Macaca fascicularis ITGB1 – Integrin beta [A0A2K5WHW1]

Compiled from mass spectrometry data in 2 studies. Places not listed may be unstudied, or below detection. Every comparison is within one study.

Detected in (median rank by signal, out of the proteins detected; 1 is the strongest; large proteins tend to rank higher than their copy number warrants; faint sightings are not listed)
• liver; rank 910 of 4300 (1 study)
• spinal cord; rank 1100 of 5200 (1 study)
• cerebral cortex; rank 1700 of 5300 (1 study)